**Canis lupus SPNS1 – Sphingolipid transporter 1 (putative)**

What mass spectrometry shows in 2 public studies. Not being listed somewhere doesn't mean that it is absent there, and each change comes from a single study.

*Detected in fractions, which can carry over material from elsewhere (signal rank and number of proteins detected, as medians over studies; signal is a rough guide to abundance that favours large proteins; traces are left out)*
* dog uterine stromal cells, extracellular vesicles | no. 460 of 2200 (1 study)

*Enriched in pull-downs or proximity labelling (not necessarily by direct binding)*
* anti-GFP pull-downs from MDCK-C7 cells expressing tagged human claudins or GFP | claudin 10b pull-down vs GFP alone | 4.6× (n=4)
* anti-GFP pull-downs from MDCK-C7 cells expressing tagged human claudins or GFP | claudin 15 pull-down vs GFP alone | 3.6× (n=4)
* anti-GFP pull-downs from MDCK-C7 cells expressing tagged human claudins or GFP | claudin 18.2 pull-down vs GFP alone | 2.4× (n=4)
* anti-GFP pull-downs from MDCK-C7 cells expressing tagged human claudins or GFP | claudin 5 pull-down vs GFP alone | 3.1× (n=4)